**Mus musculus Itm2b – Integral membrane protein 2B**

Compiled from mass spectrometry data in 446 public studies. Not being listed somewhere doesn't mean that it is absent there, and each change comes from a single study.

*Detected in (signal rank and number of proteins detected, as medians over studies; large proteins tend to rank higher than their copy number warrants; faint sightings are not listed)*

mast cells [no. 97 of 6600 (1 study)]
lymph node fibroblastic reticular cells [no. 180 of 2800 (1 study)]
cerebrospinal fluid [no. 210 of 1500 (6 studies, 130 to 710)]
urine [no. 220 of 1200 (2 studies)]
3T3-L1 adipocytes [no. 400 of 3000 (1 study)]
glomeruli [no. 800 of 9700 (1 study)]
Hoxb8-derived neutrophils [no. 520 of 3900 (1 study)]
sperm [no. 640 of 4200 (3 studies, 580 to 1700)]
gonadal white adipocytes [no. 920 of 7600 (1 study)]
kidney glomerulus [no. 1000 of 8800 (1 study)]
pulmonary artery smooth muscle cells [no. 540 of 2200 (1 study)]
Hoxb8 progenitor cells [no. 790 of 4800 (1 study)]
pancreatic cancer cells [no. 1100 of 7100 (1 study)]
ML-1 cells [no. 1100 of 7000 (1 study)]
colon epithelium (Mus musculus with Citrobacter rodentium) [no. 1100 of 6300 (1 study)]
cultured microglia [no. 1200 of 7000 (1 study)]
paw skin [no. 1300 of 6900 (2 studies, 1200 to 1300)]
podocytes [no. 1100 of 5500 (2 studies, 930 to 1400)]
epididymal white adipose tissue [no. 1300 of 6200 (3 studies, 620 to 1700)]
C2C12 myotubes [no. 1000 of 3700 (4 studies, 940 to 2200)]
splenic red pulp macrophages [no. 1400 of 6400 (1 study)]
skin fibroblasts [no. 1300 of 5400 (1 study)]
bone marrow-derived dendritic cells [no. 1000 of 3200 (1 study)]
peritoneal macrophages [no. 1500 of 6800 (1 study)]
intestinal epithelial cells [no. 1600 of 7300 (1 study)]
pancreatic cancer organoids [no. 1300 of 5100 (1 study)]
RIL-175 cells [no. 820 of 1900 (1 study)]
glomerulus [no. 1200 of 4200 (5 studies, 1000 to 3100)]
Hepa 1-6 cells [no. 1500 of 6100 (2 studies, 470 to 2500)]
γδT17 cells [no. 1500 of 6100 (1 study)]
macrophages [no. 1400 of 5500 (2 studies, 1200 to 1600)]
Hoxb8-derived macrophages [no. 1400 of 5100 (2 studies, 1100 to 1600)]
blood plasma [no. 560 of 840 (4 studies, 35 to 740)]
bone marrow-derived macrophages [no. 1600 of 6100 (9 studies, middle half 1500 to 2200)]
hematopoietic progenitor cells [no. 1700 of 6600 (1 study)]
cerebellum [no. 1600 of 5500 (9 studies, middle half 1300 to 2200)]
forebrain excitatory neurons [no. 1400 of 4700 (1 study)]
small intestine epithelium [no. 1400 of 4200 (2 studies, 540 to 2200)]
cortical thymic epithelial cells [no. 1200 of 2900 (1 study)]
microglia [no. 1700 of 6300 (7 studies, 1300 to 2300)]
mini-oocytes [no. 1700 of 6000 (1 study)]
Purkinje cells [no. 1100 of 2600 (1 study)]
C2C12 cells [no. 1700 of 6100 (2 studies, 1200 to 2300)]
dorsal root ganglion [no. 2100 of 7900 (3 studies, 1300 to 2200)]
MPC3 cells [no. 1200 of 2500 (1 study)]
liver-recruited macrophages [no. 1600 of 4600 (1 study)]
bone marrow neutrophils [no. 1500 of 4100 (2 studies, 1400 to 1700)]
large intestine [no. 2100 of 7300 (1 study)]
fibroblasts [no. 2100 of 7900 (1 study)]
KP-1 cells [no. 1500 of 3600 (1 study)]
nucleus accumbens [no. 1800 of 5400 (1 study)]
spinal cord stem cell cultures [no. 2100 of 7700 (1 study)]
gonadal adipose tissue [no. 2000 of 6400 (1 study)]
cultured hippocampal neurons [no. 1700 of 4400 (1 study)]
sciatic nerve [no. 2000 of 6400 (5 studies, 1900 to 3100)]
colon epithelial cells [no. 2000 of 5800 (4 studies, 1600 to 2500)]
natural killer cells [no. 1700 of 4600 (2 studies, 350 to 3100)]
liver sinusoidal endothelial cells [no. 2100 of 6500 (1 study)]
femur [no. 1600 of 3700 (2 studies, 420 to 2800)]
primary myoblasts [no. 1700 of 4100 (1 study)]
tenocytes [no. 2100 of 6200 (1 study)]
lung [no. 2100 of 6000 (16 studies, middle half 1600 to 2500)]
full-grown oocytes [no. 1500 of 3200 (2 studies, 1300 to 1700)]
hypothalamus [no. 2200 of 6300 (5 studies, 1500 to 2700)]
leukemia stem cells [no. 2200 of 6100 (2 studies, 1700 to 2700)]
circle of Willis [no. 1800 of 4000 (1 study)]
cortex [no. 2100 of 5400 (2 studies, 1700 to 2500)]
subcutaneous white adipose tissue [no. 2200 of 6100 (3 studies, 2200 to 3500)]
striatum [no. 2200 of 6100 (6 studies, 1800 to 3700)]
prefrontal cortex [no. 2300 of 6200 (3 studies, 1500 to 3200)]
visceral adipose tissue [no. 2700 of 8700 (1 study)]
prostate [no. 1600 of 3100 (2 studies, 1500 to 1700)]
subcutaneous adipose tissue [no. 2700 of 8700 (1 study)]
KPK cells [no. 1800 of 3700 (1 study)]
gastric epithelial cells [no. 1900 of 4400 (1 study)]
pericytes [no. 2100 of 5000 (1 study)]
hippocampal neurons [no. 2500 of 7300 (2 studies, 1600 to 3500)]
hepatoma cells [no. 2800 of 8600 (1 study)]
tendon [no. 1800 of 3600 (1 study)]
oocytes [no. 1600 of 2800 (2 studies, 1300 to 1900)]
skin [no. 2200 of 5100 (2 studies, 1300 to 3100)]
bone marrow-derived macrophages (Mus musculus with Mycobacterium avium) [no. 1400 of 2100 (1 study)]
intestine [no. 2800 of 7800 (2 studies, 2600 to 2900)]
brain [no. 2400 of 5800 (32 studies, middle half 2000 to 2900)]
small intestine [no. 2400 of 6000 (2 studies)]
stomach [no. 2800 of 7700 (3 studies, 1900 to 3600)]
primary neurons [no. 3100 of 9200 (1 study)]
embryonic fibroblasts [no. 2600 of 6700 (15 studies, middle half 1600 to 3500)]
pancreatic islets [no. 2700 of 7200 (4 studies, 1600 to 3400)]
hippocampus [no. 2300 of 5000 (27 studies, middle half 1900 to 2600)]
preosteoclasts [no. 2400 of 5600 (1 study)]
colon [no. 2600 of 6100 (6 studies, 2200 to 3600)]
lung fibroblasts [no. 2800 of 7100 (1 study)]
kidney [no. 2500 of 5800 (20 studies, middle half 2100 to 3000)]
thoracic aorta [no. 3000 of 7900 (1 study)]
mixed forebrain culture [no. 1900 of 3300 (1 study)]
jejunum [no. 2500 of 5400 (3 studies, 2200 to 3500)]
distal colon [no. 2700 of 6000 (1 study)]
heart [no. 2400 of 4700 (18 studies, middle half 2000 to 2700)]
cerebral cortex [no. 2800 of 6500 (10 studies, middle half 2100 to 3200)]
calvarial osteoblasts [no. 2400 of 4800 (1 study)]
embryo head [no. 3000 of 7400 (1 study)]
bone marrow [no. 2700 of 6200 (3 studies, 1800 to 4300)]
cortical neurons [no. 2800 of 6500 (4 studies, 2300 to 3500)]
spinal cord macrophages [no. 3200 of 8400 (1 study)]
proximal colon [no. 2800 of 5900 (1 study)]
peritoneal exudate cells [no. 2500 of 4700 (1 study)]
forearm bone [no. 2900 of 6400 (1 study)]
corpus callosum [no. 2600 of 5100 (2 studies, 2100 to 3000)]
ileum [no. 2800 of 6100 (1 study)]
hepatocytes [no. 2900 of 6600 (3 studies, 1200 to 4300)]
brain endothelial cells [no. 2700 of 5500 (3 studies, 2200 to 3300)]
hippocampal CA pyramidal cell layer [no. 2200 of 3800 (1 study)]
adipose tissue [no. 2900 of 6500 (1 study)]
nucleus pulposus [no. 2400 of 4300 (1 study)]
liver [no. 2800 of 5700 (52 studies, middle half 2400 to 3200)]
peritoneal mast cells [no. 2500 of 4700 (1 study)]
cytotoxic T cells [no. 3000 of 6600 (5 studies, 1700 to 3400)]
thalamus [no. 3500 of 8800 (1 study)]
mesangial cells [no. 2200 of 3500 (1 study)]
spleen [no. 3300 of 7800 (8 studies, middle half 2800 to 3900)]
spinal cord [no. 2700 of 5300 (2 studies, 2300 to 3200)]
astrocytes [no. 3100 of 6800 (2 studies, 1600 to 4600)]
back skin [no. 2300 of 3600 (1 study)]
blood basophils [no. 2300 of 3700 (1 study)]
NIH-3T3 cells [no. 2900 of 5800 (4 studies, 2400 to 3700)]
thymus [no. 3400 of 7900 (2 studies, 3300 to 3500)]
aorta [no. 2700 of 4800 (1 study)]
ovary [no. 3200 of 6900 (2 studies, 3000 to 3400)]
Ba/F3 cells [no. 2800 of 5300 (2 studies, 2600 to 3000)]
reprogrammed hepatocytes [no. 2400 of 3800 (1 study)]
cecum [no. 2500 of 4200 (1 study)]
CD8+ T cells [no. 3300 of 7100 (5 studies, 2500 to 5200)]
cortico-hippocampal neurons [no. 2400 of 3800 (1 study)]
neural stem cells [no. 3200 of 6500 (2 studies, 2700 to 3600)]
left atrium [no. 2900 of 5300 (2 studies)]
retina [no. 2900 of 5400 (4 studies, 2800 to 3400)]
cardiomyocytes [no. 2900 of 5500 (1 study)]
heart left ventricle [no. 2900 of 5100 (2 studies, 2800 to 3000)]
kidney tubules [no. 3200 of 6100 (2 studies, 2800 to 3500)]
right atrium [no. 3000 of 5500 (2 studies)]
left ventricle [no. 2800 of 4900 (4 studies, 2500 to 2900)]
right ventricle [no. 2900 of 4900 (3 studies, 2800 to 3000)]
LLC cells [no. 3100 of 5500 (1 study)]
pelvis [no. 3300 of 6100 (1 study)]
Th2 cells [no. 3600 of 7200 (2 studies, 3100 to 4000)]
dentate gyrus granule cell layer [no. 2600 of 3700 (1 study)]
brown adipose tissue [no. 3300 of 6000 (4 studies, 2500 to 3400)]
IMG microglial cells [no. 3800 of 7700 (2 studies, 3600 to 4000)]
diaphragm [no. 3400 of 6100 (1 study)]
round spermatids [no. 3700 of 7000 (1 study)]
cortical GFP-negative cells [no. 3000 of 4700 (1 study)]
calvaria [no. 3000 of 4600 (1 study)]
hippocampal graft (Homo sapiens with Mus musculus) [no. 3900 of 7600 (1 study)]
pancreas [no. 3800 of 7400 (2 studies, 3400 to 4300)]
forebrain [no. 3900 of 7600 (1 study)]
lymph node T cells [no. 3800 of 7000 (1 study)]
blood progenitor cells [no. 4200 of 8300 (1 study)]
MutuDC cells [no. 3700 of 6400 (1 study)]
intestinal organoids [no. 3200 of 4600 (1 study)]
J774A.1 cells [no. 3700 of 5900 (1 study)]
CD4+ T cells [no. 4000 of 7100 (6 studies, 2800 to 5000)]
neural progenitor cells [no. 3800 of 6300 (1 study)]
skeletal muscle [no. 4200 of 7500 (2 studies, 3700 to 4700)]
AML cells [no. 3600 of 5600 (1 study)]
muscle stem cells [no. 3700 of 5900 (2 studies, 3400 to 4000)]
bEnd.3 cells [no. 3600 of 5600 (1 study)]
testis [no. 4000 of 6600 (6 studies, 700 to 5400)]
T cells [no. 4300 of 7400 (1 study)]
BV-2 cells [no. 4500 of 8100 (1 study)]
cardiac outflow tract [no. 4100 of 6200 (1 study)]
embryonic cerebral cortex [no. 4100 of 6200 (2 studies, 3700 to 4600)]
B cells [no. 4700 of 7500 (1 study)]
somites [no. 4800 of 7800 (1 study)]
MIN6 cells [no. 5000 of 8300 (1 study)]
B16-F10 cells [no. 5000 of 7400 (1 study)]
posterior presomitic mesoderm [no. 5200 of 7800 (1 study)]

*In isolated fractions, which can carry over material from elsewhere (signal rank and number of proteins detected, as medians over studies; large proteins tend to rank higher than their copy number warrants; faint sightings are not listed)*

keratinocytes, culture medium [no. 15 of 330 (1 study)]
8661 pancreatic cancer cells, culture medium [no. 49 of 2600 (1 study)]
B16-F1R2 cells, extracellular vesicles [no. 53 of 1500 (1 study)]
B16-F10 cells, extracellular vesicles [no. 64 of 1400 (2 studies, 57 to 72)]
E0771 LM2 cells, plasma membrane [no. 120 of 3300 (1 study)]
pancreatic cancer cells, culture medium [no. 130 of 2800 (1 study)]
astrocytes, culture medium [no. 150 of 3400 (1 study)]
reprogrammed hepatocytes, culture medium [no. 120 of 1700 (1 study)]
B16-F1 cells, extracellular vesicles [no. 120 of 1500 (1 study)]
9091 pancreatic cancer cells, culture medium [no. 170 of 2700 (1 study)]
prostate organoids, culture medium [no. 67 of 310 (1 study)]
brain endothelial cells, culture medium [no. 250 of 2000 (1 study)]
lung, extracellular vesicles [no. 460 of 2600 (1 study)]
dermal microvascular endothelial cells, extracellular vesicles [no. 600 of 3300 (1 study)]
bone marrow, membranes [no. 1200 of 8500 (1 study)]
T-cell blasts, exosomes [no. 780 of 3100 (1 study)]
brain microvessels, microvascular fragments [no. 1400 of 9100 (1 study)]
brain, synaptic vesicles [no. 890 of 3100 (1 study)]
gonadal white adipocytes, culture medium [no. 1400 of 6900 (1 study)]
brain, extracellular vesicles [no. 1000 of 3700 (1 study)]
hippocampus, synaptosomes [no. 1300 of 5600 (2 studies, 640 to 1900)]
brain and spinal cord, myelin [no. 1100 of 4400 (1 study)]
lung, nuclear extract [no. 1600 of 7400 (1 study)]
small intestinal epithelial cells, membranes [no. 1600 of 6400 (1 study)]
cerebral cortex, synaptosomes [no. 2300 of 8100 (1 study)]

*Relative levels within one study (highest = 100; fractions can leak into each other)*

podocytes 100, mesangial cells 21, glomerular endothelial cells 8
cultured microglia 100, microglia 89, BV-2 cells 6
kidney 100, brain 87, liver 57
lung 100, brain 82, kidney 67, stomach 59, down to bone marrow 32
paw skin 100, dorsal spinal cord 53, dorsal root ganglion 48, sciatic nerve 42

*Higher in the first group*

low-quality vs standard-quality feeder layer, medium at 16 h, in conditioned medium of lethally irradiated mouse 3T3-J2 fibroblast feeder cells: 2.4-fold (n=3)
Lactobacillus reuteri lysate vs untreated, day 8 of differentiation, in 3T3-L1 adipocytes differentiated in culture: 1.7-fold (n=4)
smooth muscle Srf knockout vs Cre-negative control, in whole aorta of Srf-floxed mice treated with tamoxifen: 2.2-fold (n=6)
LPS + IL-4 stimulation vs naive, in primary B cells from mouse lymph nodes, activated in culture: 2.4-fold (n=3)
activated vs naive, in primary B cells from mouse lymph nodes: 19-fold (n=3)
TLR9 ligand added vs none, in wild-type B cells stimulated with anti-IgM and anti-CD40, in splenic CD23+ B cells from mice, purified and stimulated in vitro: 1.7-fold (n=4)
TLR9 ligand added vs none, in Rock1 knockout B cells stimulated with anti-IgM and anti-CD40, in splenic CD23+ B cells from mice, purified and stimulated in vitro: 1.6-fold (n=4)
Fa2h knockout vs wild type, at 13 months of age, in myelin purified from brains of mice: 1.3-fold (n=3)
Emc3 knockout vs floxed control, in brown adipose tissue of mice: 3-fold (n=3)
insulin (10 nM, 6 h) vs untreated, in conditioned serum-free medium of differentiated C2C12 myotubes: 1.7-fold (n=5)
CD3/CD28 activation for 48 h vs non-stimulated, empty vector, in primary CD4+ T cells from mice transduced with an empty vector: 1.6-fold (n=4)
PD184352 (2 uM) vs no inhibitor, both GP33-stimulated for 24 h, in CD8 T cells sorted from lymph nodes of P14 TCR-transgenic mice after in vitro peptide stimulation: 2-fold (n=3)
CD3/CD28 stimulation for 48 h vs not stimulated, Foxk1 knockout, in CD8+ T cells from wild-type mice: 2.8-fold (n=4)
lysolecithin lesion at 7 dpi vs no injection, in corpus callosum of mice: 1.6-fold (n=4)
CYLD-deficient vs wild-type, day 3 of reprogramming, in mouse embryonic fibroblasts and early iPSC colonies during reprogramming with Yamanaka factors: 2.2-fold (n=3)
CYLD-deficient vs wild-type, day 4 of reprogramming, in mouse embryonic fibroblasts and early iPSC colonies during reprogramming with Yamanaka factors: 1.9-fold (n=3)
8 weeks high-fat diet vs 8 weeks regular chow, in epididymal visceral white adipose tissue of mice: 3.7-fold (n=5)
4 weeks high-fat diet then 4 weeks chow vs 8 weeks regular chow, in epididymal visceral white adipose tissue of mice: 5-fold (n=5)
Ctu1 knockout vs control, both with 50 nM rapamycin, in mouse EPP2 pancreatic cancer cells with doxycycline-induced Cas9: 1.6-fold (n=5)
Elp3 knockout vs control, both with 50 nM rapamycin, in mouse EPP2 pancreatic cancer cells with doxycycline-induced Cas9: 1.7-fold (n=5)
6-AN/Cys@ZIF-8 (24 h) vs untreated, in mouse Hepa1-6 hepatoma cells: 2.1-fold (n=4)
5XFAD vs wild-type at 5 months of age, in hippocampus of 5-month-old mice: 2.4-fold (n=3)
5xFAD vs wild type, in hippocampus of mice: 1.6-fold (n=6)
day 4 neutrophils vs day 0 progenitors, control cells, in neutrophils differentiated from mouse Hoxb8 cells for 4 days vs mouse Hoxb8 cell-derived progenitors, before differentiation: 1.9-fold (n=3)
Mycobacterium tuberculosis infection (MOI 5, 24 h) vs uninfected, in J774.2 mouse macrophage cells: 1.7-fold (n=3)
young plasma sEV injection vs PBS injection, in liver of 21-month-old male C57BL/6J mice: 2.2-fold (n=4)
hepatocyte-specific Atg7 knockout vs control, in cytoplasmic fraction of livers from 3-month-old C57BL/6 mice: 1.8-fold
IL-4 vs untreated, in cultured primary mouse mast cells: 2.5-fold (n=4)
IgE and IL-4 vs untreated, in cultured primary mouse mast cells: 2.9-fold (n=4)
IL-4 and IL-33 vs untreated, in cultured primary mouse mast cells: 3-fold (n=4)
IgE, IL-4 and IL-33 vs untreated, in cultured primary mouse mast cells: 2.7-fold (n=4)
day 21 vs day 7 of osteogenic differentiation, in matrix vesicles isolated from extracellular matrix of MC3T3-E1 mouse osteoblast cultures: 2-fold (n=3)
osmotic stress (sucrose 450 mosm/L, 24 h) vs control medium, both mock transfected, in mouse embryonic fibroblast (MEF) cells: 16-fold (n=5)
osmotic stress (sucrose 450 mosm/L, 24 h) vs control medium, both Bpgm knockdown, in mouse embryonic fibroblast (MEF) cells: 29-fold (n=5)
8F mini-oocytes (day 21) vs in vivo fully grown oocytes, in oocyte-like cells (mini-oocytes) induced in culture from mouse embryonic stem cells vs fully grown oocytes collected from ovaries of mice: 1.6-fold (n=3)
bafilomycin A1 vs mock, in MutuDC dendritic cell line from mouse: 20-fold (n=3)
beta-cell Vps41 knockout vs floxed control, in pancreatic islets of female mice: 2.1-fold (n=3)
Mfn2 knockout vs control, at 8 weeks, in YFP-high sorted Purkinje neurons of mice: 2.2-fold (n=3)
IFN-γ and LPS (24 h) vs untreated, in mouse RAW264.7 macrophage cell line: 2.4-fold (n=3, technical repeats)
IFN-γ activation vs resting, in phagosomes isolated from RAW264.7 mouse macrophages: 4.3-fold (n=3)
LPS vs untreated, in ROSA control knockout cells, in RAW264.7-Dox-Cas9 mouse macrophage cells with Cas9 induced by doxycycline: 1.9-fold (n=3)
Pkp2 conditional knockout vs control, in right ventricle of mice: 1.4-fold (n=5)
zygotene vs leptotene spermatocytes, in sorted male germ cells from mouse testis: 4-fold (n=3)
early pachytene vs zygotene spermatocytes, in sorted male germ cells from mouse testis: 1.5-fold (n=3)
fluvastatin pre-treatment vs none, both LPS + IL-4 in normal medium, in splenic B cells from adult C57BL/6J mice: 2.1-fold (n=4)
fluvastatin pre-treatment vs none, both LPS + IL-4 in cholesterol-free medium, in splenic B cells from adult C57BL/6J mice: 4-fold (n=4)
glutamatergic neuron-specific Fbxo7 knockout vs wild type, in synaptic membrane fraction from striatum of mice: 1.5-fold (n=3)
hypoxia vs normoxia, wild type, in murine T cells: 1.6-fold (n=4)

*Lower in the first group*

trametinib plus nintedanib (3 days) vs untreated, in secreted proteins in concentrated culture supernatant of mouse 9091 pancreatic cancer cells: 1.7-fold (n=3)
blastocyst vs full-grown oocyte, in blastocysts from C57BL/6J female x PWK/PhJ male mice, cultured in vitro from 8-cell embryos vs full-grown oocytes of C57BL/6J female mice: quantified only in Full-grown oocyte (n=2)
cycloheximide vs none, during 4.5 h anti-CD3 restimulation, Usp30 knockout, in in vitro activated cytotoxic T lymphocytes from mouse, maintained in IL-2: 2.3-fold (n=4)
anti-CD3 restimulation (4.5 h) vs IL-2 maintained unstimulated, both untreated, in mouse cytotoxic T lymphocytes (CD8+ effector T cells) expanded in culture: 1.6-fold (n=4)
day 3 vs day 0 of reprogramming, wild-type, in mouse embryonic fibroblasts and early iPSC colonies during reprogramming with Yamanaka factors: 1.6-fold (n=3)
200 nM halofuginone (5 h) vs untreated, in eIF2α S/S cells, in mouse embryonic fibroblasts with wild-type eIF2α (S/S): 2.4-fold (n=2)
200 nM halofuginone (5 h) vs untreated, in eIF2α A/A cells, in mouse embryonic fibroblasts with non-phosphorylatable eIF2α (S51A, A/A): 2.9-fold (n=2)
CLPP siRNA vs non-targeting control siRNA, in mouse embryonic fibroblasts: 2.3-fold (n=4)
1.5 mM IMT (48 h) vs untreated control, in mouse embryonic fibroblasts: 2.6-fold (n=4)
medium from Atg7 knockout adipocytes vs medium from wild type adipocytes, both on high-fat diet, in medium conditioned for 24 h by gonadal white adipose tissue adipocytes from high-fat-diet-fed mice: 1.7-fold (n=4)
type 2 diabetes (DMSO vehicle) vs healthy control, in hippocampus of adult mice: 1.6-fold (n=4)
Kdm5b knockout pool vs wild type, both with 50 mM ethanol for 24 h, in immortalized adult-derived mouse microglial (IMG) cells: 1.8-fold (n=3)
Slc33a1 knockout with empty vector vs Slc33a1 cDNA add-back, in Slc33a1 knockout KPK mouse lung cancer cells: 1.4-fold (n=3)
450 mOsm/l medium vs 350 mOsm/l control, both at 37 °C, in quiescent primary lung fibroblasts from mice, grown to confluence in culture: 1.3-fold (n=2)
Neisseria OMVs (50 µg/mL, 24 h) vs PBS, in mouse macrophages in culture: 3.9-fold (n=3)
BB94 vs DMSO, in conditioned medium of cultured pancreatic cancer cells derived from KPCP mouse tumors: 6.2-fold (n=3)
Psmb7 knockout vs ROSA control knockout, both stimulated with LPS, in RAW264.7-Dox-Cas9 mouse macrophage cells with Cas9 induced by doxycycline: 1.5-fold (n=3)

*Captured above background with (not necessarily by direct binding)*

ATG7(2) pull-down vs empty vector pull-down, in anti-FLAG pull-downs from Atg7 knockout mouse embryonic fibroblasts: quantified only in ATG7(2) bait (n=3)
hydroxylamine-treated vs no-hydroxylamine control, untreated cells, in acyl-biotin exchange pull-downs from immortalized mouse bone marrow-derived macrophages: quantified only in untreated HA+ (n=3)
hydroxylamine-treated vs no-hydroxylamine control, LPS-stimulated cells, in acyl-biotin exchange pull-downs from immortalized mouse bone marrow-derived macrophages: quantified only in LPS HA+ (n=3)
LysoTag (L+) lysosome IP vs control (L-) IP, in lysosome immunoprecipitates from liver of adult mice: 67-fold (n=3)
TMEM192-3xHA anti-HA LysoIP vs untagged background, cells without human APOE, in anti-HA lysosome immunoprecipitates from mouse Neuro-2a neuroblastoma cells: 6.5-fold (n=3)
VCAM1 co-IP vs control IgG co-IP, in anti-VCAM1 and control IgG co-immunoprecipitations from hippocampal synaptosomes of mice: 2.1-fold (n=4)

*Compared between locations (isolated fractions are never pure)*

brain capillary fraction vs whole brain lysate, in Mus musculus: 1.7-fold higher (n=4)
cTECs vs mTECs, in Mus musculus: 1.4-fold higher (n=3)
kidney vs liver, ZT4, in Mus musculus nuclear extract: 1.9-fold higher (n=3)
kidney vs liver, ZT7, in Mus musculus nuclear extract: 3.1-fold higher (n=3)
liver vs brain, in Mus musculus: 1.6-fold lower (n=2)
liver vs brain, in Mus musculus: 1.5-fold lower (n=2)
lung vs liver, ZT7, in Mus musculus nuclear extract: 5.1-fold higher (n=3)
lung vs liver, ZT10, in Mus musculus nuclear extract: 2.4-fold higher (n=3)
mesangial cells vs endothelial cells, in Mus musculus: 1.9-fold higher (n=5)
nucleus vs cytosol, in mouse neural stem cells: 1.8-fold higher (n=4)
podocytes vs endothelial cells, in Mus musculus: 12-fold higher (n=5)
TIS vs parental cell lysate, in Mus musculus T-cell blasts: 38-fold higher (n=3)
exosomes vs parental cell lysate, in Mus musculus T-cell blasts: 61-fold higher (n=3)
tendon vs central muscle, in soleus muscle of mice, dissected into parts: quantified only in tendon (n=4)